== SCRIB scribbled planar cell polarity protein, Equus caballus [ENSECAP00000012003] ==

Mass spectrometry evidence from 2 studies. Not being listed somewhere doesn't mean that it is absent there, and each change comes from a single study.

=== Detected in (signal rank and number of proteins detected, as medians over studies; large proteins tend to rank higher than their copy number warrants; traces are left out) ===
  right atrium	#2400 of 4800 (1 study)
  articular cartilage	#2000 of 3000 (1 study)
  right ventricle	#2500 of 4600 (1 study)
  left atrium	#2500 of 4500 (1 study)
  left ventricle	#2600 of 4500 (1 study)